# Cckar Cholecystokinin receptor type A, Mus musculus [O08786]

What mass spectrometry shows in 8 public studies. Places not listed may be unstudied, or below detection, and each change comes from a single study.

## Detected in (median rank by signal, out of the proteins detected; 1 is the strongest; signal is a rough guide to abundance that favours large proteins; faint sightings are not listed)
pancreas — #990 of 7000 (3 studies, 980 to 1500)
kidney — #4800 of 8600 (2 studies, 4400 to 5200)

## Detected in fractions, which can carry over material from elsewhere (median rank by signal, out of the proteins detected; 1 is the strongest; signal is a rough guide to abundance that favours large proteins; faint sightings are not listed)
pancreas, peptide fraction (molecular weight cut-off filtrate) — #140 of 510 (1 study)

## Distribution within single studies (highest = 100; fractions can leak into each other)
kidney 100, liver 28, brain 19

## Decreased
ischemia-reperfusion injury vs sham, both on control diet — kidney of male mice — 1.9-fold (n=3)
bleomycin (21 days) vs PBS, in wild type — lung of adult C57BL/6J mice — 1.5-fold (n=3)
cerulein-induced acute pancreatitis vs sham — pancreas of mice — 1.9-fold (n=6)

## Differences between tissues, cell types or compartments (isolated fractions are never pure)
kidney vs brain — Mus musculus — 5.1-fold higher (n=2)